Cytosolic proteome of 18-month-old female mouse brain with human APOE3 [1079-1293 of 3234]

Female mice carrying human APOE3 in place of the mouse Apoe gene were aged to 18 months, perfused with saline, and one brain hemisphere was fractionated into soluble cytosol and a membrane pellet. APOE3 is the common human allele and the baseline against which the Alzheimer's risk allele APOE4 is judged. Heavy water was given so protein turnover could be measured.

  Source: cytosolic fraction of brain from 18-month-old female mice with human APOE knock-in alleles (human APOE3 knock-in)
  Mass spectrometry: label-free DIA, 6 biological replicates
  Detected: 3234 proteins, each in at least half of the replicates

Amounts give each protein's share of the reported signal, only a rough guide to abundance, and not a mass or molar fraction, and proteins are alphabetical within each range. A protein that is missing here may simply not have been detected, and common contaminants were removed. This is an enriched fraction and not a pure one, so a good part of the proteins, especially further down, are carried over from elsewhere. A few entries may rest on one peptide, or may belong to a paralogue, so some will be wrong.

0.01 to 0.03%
  Abi1 | usual location: cytoplasm and nucleus
  Abr | usual location: cell projection and dendritic spine
  Acadsb | usual location: mitochondrion
  Actn1 | usual location: cytoplasm and cytoskeleton
  Acy1 | usual location: cytoplasm
  Acyp2
  Adprs | usual location: nucleus and cytoplasm
  Aimp2 | usual location: cytoplasm and cytosol
  Ak4 | usual location: mitochondrion
  Ank1 | usual location: cytoplasm and cytoskeleton
  Apeh | usual location: cytoplasm
  Appl1 | usual location: early endosome membrane and nucleus
  Aprt | usual location: cytoplasm
  Arl1 | usual location: Golgi and membrane
  Atp1b3 | usual location: apical cell membrane and basolateral cell membrane
  Atp2b4 | usual location: membrane and cell projection
  Bsn | usual location: cytoplasm and presynaptic active zone
  Camk1d | usual location: cytoplasm and nucleus
  Camk2g | usual location: sarcoplasmic reticulum membrane
  Capn2 | usual location: cytoplasm and cell membrane
  Ccar2 | usual location: nucleus and cytoplasm
  Cdv3 | usual location: cytoplasm
  Ciapin1 | usual location: cytoplasm and nucleus
  Cops7a | usual location: cytoplasm and nucleus
  Coro2b | usual location: cytoplasm and cytoskeleton
  Csnk2a2 | usual location: nucleus and cytoplasm
  Ctnna2 | usual location: cell membrane and cytoplasm
  Cyb5r3 | usual location: endoplasmic reticulum and mitochondrion
  Dctn4 | usual location: cytoplasm and cytoskeleton
  Ddost | usual location: endoplasmic reticulum
  Dgkb | usual location: postsynaptic cell membrane and cell membrane
  Dlg2 | usual location: cell membrane and postsynaptic density
  Dmd | usual location: cell membrane and sarcolemma
  Dpp6 | usual location: cell membrane
  Dr1 | usual location: nucleus
  Drg2 | usual location: nucleus and cytoplasm
  Eif3b | usual location: cytoplasm and stress granule
  Eif3e | usual location: cytoplasm and nucleus
  Eif3j1 | usual location: cytoplasm
  Eloc | usual location: nucleus
  Elp1 | usual location: cytoplasm and nucleus
  Erlin2 | usual location: endoplasmic reticulum
  Ewsr1 | usual location: nucleus and cytoplasm
  Fdps | usual location: cytoplasm
  Gad2 | usual location: cytoplasm and cytosol
  Gapvd1 | usual location: membrane and endosome
  Gfap | usual location: cytoplasm
  Gpm6b | usual location: membrane and cell membrane
  Grb2 | usual location: nucleus and cytoplasm
  Gripap1 | usual location: early endosome membrane and recycling endosome membrane
  Gsk3b | usual location: cytoplasm and nucleus
  Gspt1
  Gstm7 | usual location: cytoplasm
  H1-2 | usual location: nucleus and chromosome
  Hapln1 | usual location: secreted and extracellular space
  Hgs | usual location: cytoplasm and early endosome membrane
  Hip1r | usual location: cytoplasm and perinuclear region
  Hnrnpc | usual location: nucleus
  Igsf10 | usual location: secreted
  Ilf2 | usual location: nucleus and nucleolus
  Isoc2a | usual location: cytoplasm and nucleus
  Kars1 | usual location: cytoplasm and cytosol
  Kiaa0513
  Kif21a | usual location: cytoplasm and cytoskeleton
  Kif5b | usual location: cytoplasm and cytoskeleton
  Lancl1 | usual location: cytoplasm and cell membrane
  Lars1 | usual location: cytoplasm
  Lin7a | usual location: cell membrane and basolateral cell membrane
  Lrrc47
  Lypla1 | usual location: cytoplasm and cell membrane
  Man2c1 | usual location: cytoplasm
  Me3 | usual location: mitochondrion
  Mgll | usual location: cytoplasm and cytosol
  Mog | usual location: membrane
  Myef2 | usual location: nucleus
  Nae1 | usual location: cell membrane
  Naxd | usual location: mitochondrion
  Nceh1 | usual location: cell membrane and microsome
  Nebl | usual location: cytoplasm
  Necab2 | usual location: cytoplasm and cell projection
  Nit2 | usual location: cytoplasm
  Nmral1 | usual location: cytoplasm and perinuclear region
  Nrcam | usual location: cell membrane and cell projection
  Nrip2 | usual location: nucleus
  Nrxn3 | usual location: presynaptic cell membrane
  Ogt | usual location: cytoplasm and nucleus
  Palm | usual location: cell membrane and cell projection
  Pde2a | usual location: cytoplasm and mitochondrion
  Pfdn2 | usual location: nucleus and cytoplasm
  Pgam2
  Pip4k2a | usual location: cell membrane and nucleus
  Pithd1 | usual location: cytoplasm
  Plcxd3 | usual location: cytoplasm
  Plpp3 | usual location: cell membrane and basolateral cell membrane
  Ppm1a | usual location: nucleus and cytoplasm
  Ppm1h | usual location: nucleus and cytoplasm
  Ppp2r5c | usual location: nucleus and chromosome
  Prkar2a | usual location: cytoplasm and cell membrane
  Prkcb | usual location: cytoplasm and nucleus
  Prmt5 | usual location: cytoplasm and nucleus
  Prune1 | usual location: cytoplasm and nucleus
  Ptk2 | usual location: cell junction and focal adhesion
  Pycr3 | usual location: cytoplasm
  Q91V76, Ester hydrolase C11orf54 homolog | usual location: nucleus and cytoplasm
  Qars1 | usual location: cytoplasm and cytosol
  Rab18 | usual location: endoplasmic reticulum and Golgi
  Rab4b | usual location: cell membrane and early endosome membrane
  Rap1gap2 | usual location: cytoplasm
  Rap2b | usual location: recycling endosome membrane
  Rasal1
  Rnf14 | usual location: cytoplasm and nucleus
  RO60 | usual location: cytoplasm
  Rph3a | usual location: cytoplasmic vesicle and secretory vesicle
  Rpl38 | usual location: cytoplasm
  Rpn2 | usual location: endoplasmic reticulum
  Rps24 | usual location: cytoplasm and nucleus
  Ruvbl1 | usual location: nucleus and nucleoplasm
  Sbf1 | usual location: cytoplasm and perinuclear region
  Scg2 | usual location: secreted
  Sec22b | usual location: endoplasmic reticulum and Golgi
  Sec23a | usual location: cytoplasmic vesicle and copii-coated vesicle membrane
  Septin2 | usual location: cytoplasm and cytoskeleton
  Serpinb6 | usual location: cytoplasm
  Sgta | usual location: cytoplasm and nucleus
  Sgtb
  Slc25a4 | usual location: mitochondrion and membrane
  Slc4a4 | usual location: basolateral cell membrane and cell membrane
  Smap2 | usual location: cytoplasm
  Snrpb | usual location: cytoplasm and cytosol
  Sord | usual location: mitochondrion and cell projection
  Stam | usual location: cytoplasm and early endosome membrane
  Stk32c
  Stx1a | usual location: cytoplasmic vesicle and secretory vesicle
  Sv2b | usual location: cytoplasmic vesicle and secretory vesicle
  Synpo | usual location: cytoplasm and cytoskeleton
  Syt5 | usual location: cytoplasmic vesicle and secretory vesicle
  Tardbp | usual location: nucleus and cytoplasm
  Tigar | usual location: cytoplasm and nucleus
  Tiprl | usual location: cytoplasm
  Tmx2 | usual location: endoplasmic reticulum and mitochondrion
  Tpd52
  Tppp3 | usual location: cytoplasm and cytoskeleton
  Tprg1l | usual location: cytoplasmic vesicle and secretory vesicle
  Trappc3 | usual location: Golgi and endoplasmic reticulum
  Trim3 | usual location: cytoplasm and early endosome
  Tsc2 | usual location: lysosome and cytoplasm
  Ttll12 | usual location: cytoplasm and midbody
  Ttyh1 | usual location: cell membrane
  Twf2 | usual location: cytoplasm and cytoskeleton
  Uba5 | usual location: cytoplasm and nucleus
  Ube2k | usual location: cytoplasm
  Ublcp1 | usual location: nucleus
  Ubxn6 | usual location: cytoplasm and cytosol
  Ufd1 | usual location: nucleus and cytoplasm
  Vdac2 | usual location: mitochondrion and membrane
  Vps45 | usual location: Golgi and endosome membrane
  Vps51 | usual location: Golgi and recycling endosome
  Wasf3 | usual location: cytoplasm and cytoskeleton
  Wfs1 | usual location: endoplasmic reticulum and cytoplasmic vesicle

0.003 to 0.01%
  Acan | usual location: secreted and extracellular space
  Adissp | usual location: secreted
  Adprh
  Agap3 | usual location: cytoplasm
  Aimp1 | usual location: nucleus and cytoplasm
  Akap5 | usual location: postsynaptic recycling endosome membrane and cell projection
  Akr1b7 | usual location: cytoplasm
  Anxa11 | usual location: cytoplasm and melanosome
  Apex1 | usual location: nucleus and nucleolus
  Arfgap1 | usual location: cytoplasm and Golgi
  Arhgap44 | usual location: cell projection and dendritic spine
  Blvrb | usual location: cytoplasm
  Cdc42bpb | usual location: cytoplasm and cell membrane
  Clip2 | usual location: cytoplasm and cytoskeleton
  Clvs1 | usual location: Golgi and early endosome membrane
  Copz1 | usual location: cytoplasm and Golgi
  Cul1
  Diras1 | usual location: cell membrane
  Dync1i2 | usual location: cytoplasm and cytoskeleton
  Eif2s2 | usual location: cytoplasm and cytosol
  Ephx2 | usual location: cytoplasm and peroxisome
  Epn2 | usual location: cytoplasm
  Git1 | usual location: cytoplasm and presynapse
  Gnb5 | usual location: membrane
  Guk1 | usual location: photoreceptor inner segment and cytoplasm
  Has1 | usual location: membrane
  Hnrnph1 | usual location: nucleus and nucleoplasm
  Itpka | usual location: cytoplasm and cytoskeleton
  Nudc | usual location: cytoplasm and cytoskeleton
  Numbl | usual location: cytoplasm
  Padi2 | usual location: cytoplasm
  Pcca | usual location: mitochondrion
  Ppp2r5b | usual location: cytoplasm
  Prkce | usual location: cytoplasm and cytoskeleton
  Prpsap1
  Ptpn23 | usual location: nucleus and cytoplasm
  Rab3gap2 | usual location: cytoplasm and endoplasmic reticulum
  Rdx | usual location: cell membrane and cytoplasm
  Rpl15 | usual location: cytoplasm
  Rpl3 | usual location: nucleus and nucleolus
  Rpn1 | usual location: endoplasmic reticulum
  Sec31a | usual location: cytoplasm and cytoplasmic vesicle
  Sf1 | usual location: nucleus
  Slc20a2 | usual location: cell membrane and apical cell membrane
  Slc2a3 | usual location: cell membrane and perikaryon
  Sms
  Stx2 | usual location: membrane
  Tecr | usual location: endoplasmic reticulum
  Tmod2 | usual location: cytoplasm and cytoskeleton
  Tom1 | usual location: cytoplasm and endosome membrane
  Trnt1 | usual location: mitochondrion and cytoplasm
  Ubap2l | usual location: nucleus and chromosome
  Ube3c
  Wasf1 | usual location: cytoplasm and cytoskeleton
  Wdr13 | usual location: nucleus
  Xpo1 | usual location: cytoplasm and nucleus